Title: MINDY1, Ubiquitin carboxyl-terminal hydrolase MINDY-1 in Bos taurus [Q2KJ22]

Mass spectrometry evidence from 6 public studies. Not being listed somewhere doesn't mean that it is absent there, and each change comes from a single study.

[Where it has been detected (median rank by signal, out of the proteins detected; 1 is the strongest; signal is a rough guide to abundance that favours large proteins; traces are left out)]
- milk somatic cells | no. 720 of 1500 (1 study)
- submandibular gland | no. 1000 of 3100 (1 study)
- testis | no. 1500 of 4400 (1 study)
- arcuate nucleus | no. 2300 of 4300 (1 study)
- kidney | no. 2800 of 5200 (1 study)
- anterior pituitary | no. 2500 of 3800 (1 study)